## Paxx, Protein PAXX in Mus musculus

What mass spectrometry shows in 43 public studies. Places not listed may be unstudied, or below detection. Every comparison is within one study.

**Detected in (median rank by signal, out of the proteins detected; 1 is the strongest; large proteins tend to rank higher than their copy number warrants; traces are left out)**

brown adipose tissue  #2500 of 5200 (2 studies, 2200 to 2900)
induced regulatory T cells  #2600 of 3800 (1 study)
glomerulus  #3400 of 6200 (2 studies, 2700 to 4200)
Th2 cells  #3700 of 7100 (1 study)
CD4+ T cells  #3900 of 7100 (3 studies, 2600 to 4000)
liver  #3800 of 6400 (15 studies, middle half 3300 to 5300)
B cells  #3800 of 6000 (1 study)
bone marrow inflammatory monocytes  #4100 of 6700 (1 study)
mast cells  #4100 of 6600 (1 study)
cytotoxic T cells  #4500 of 6600 (1 study)
spleen  #5200 of 8400 (2 studies, 4700 to 5800)
brain endothelial cells  #5000 of 7200 (1 study)

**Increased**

midostaurin (100 nM, 24 h) vs untreated [subcellular fractions of mouse Ba/F3 cells expressing FLT3-ITD in the juxtamembrane domain]: 1.9x (n=3)
NPLC0393 vs no NPLC0393, both with CCl4 [liver of male C57BL/6 mice]: 1.4x (n=3)
4 weeks vs 1 week of age [spleen of C57BL/6J mice]: 2x (n=10)

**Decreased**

LPS + IL-4 stimulation vs naive [primary B cells from mouse lymph nodes, activated in culture]: 4x (n=3)
LPS and IL-4 (24 h) vs naive [CD19+ B cells sorted from lymph nodes of adult C57BL/6 mice]: 3.4x (n=3)
anti-CD40 + IL-4 (40 h) vs naive [B cells purified from lymph nodes of adult C57BL/6 mice]: 4.4x (n=3)
anti-IgM (40 h) vs naive [B cells purified from lymph nodes of adult C57BL/6 mice]: 4.6x (n=3)
anti-IgM + anti-CD40 (40 h) vs naive [B cells purified from lymph nodes of adult C57BL/6 mice]: 5.8x (n=3)
anti-IgM + anti-CD40 + IL-4 (40 h) vs naive [B cells purified from lymph nodes of adult C57BL/6 mice]: 10x (n=3)
anti-IgM + IL-4 (40 h) vs naive [B cells purified from lymph nodes of adult C57BL/6 mice]: 3.8x (n=3)
Compound 27 Elovl1 inhibitor (5 days) vs vehicle [cytoplasmic fraction of bone marrow cells from INR leukemic mice co-cultured with bone marrow endothelial cells]: 1.5x (n=3)
high-fat diet vs normal chow diet [interscapular brown adipose tissue of mice]: 2.3x (n=4)
Emc3 knockout vs floxed control [brown adipose tissue of mice]: 4.5x (n=3)
CD3/CD28 activation for 24 h vs non-stimulated, empty vector [primary CD4+ T cells from mice transduced with an empty vector]: 1.6x (n=4)
CD3/CD28 activation for 48 h vs non-stimulated, empty vector [primary CD4+ T cells from mice transduced with an empty vector]: 2.3x (n=4)
CD3/CD28 stimulation for 48 h vs not stimulated, Foxk1 knockout [CD8+ T cells from wild-type mice]: 4.6x (n=4)
CCl4 vs olive oil control [liver of male C57BL/6 mice]: 1.6x (n=3)
hepatocyte-specific Atg7 knockout vs control [cytoplasmic fraction of livers from 3-month-old C57BL/6 mice]: 4.3x
hepatocyte Atg7 knockout with p62 S351A vs control [cytoplasmic fraction of livers from 3-month-old C57BL/6 mice]: 4.6x
high-fat diet vs normal chow diet [liver of mice]: 1.7x (n=8)
24 h 2D culture of primary hepatocytes vs whole liver [primary hepatocytes isolated from liver of adult male C57BL/6NTac mice and 2D-cultured vs liver of adult male C57BL/6NTac mice]: 2.4x (n=8)
hypoxia vs normoxia, wild type [murine T cells]: 1.6x (n=4)

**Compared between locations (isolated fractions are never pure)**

kidney vs liver, ZT4 [Mus musculus nuclear extract]: 3.3x lower (n=3)

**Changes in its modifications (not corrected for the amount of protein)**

S150 phosphorylation (Q8K0Y7): Ybx1 shRNA knockdown vs non-targeting shRNA [mouse Ba/F3 pro-B cells expressing JAK2 V617F]: 1.8x lower (n=4)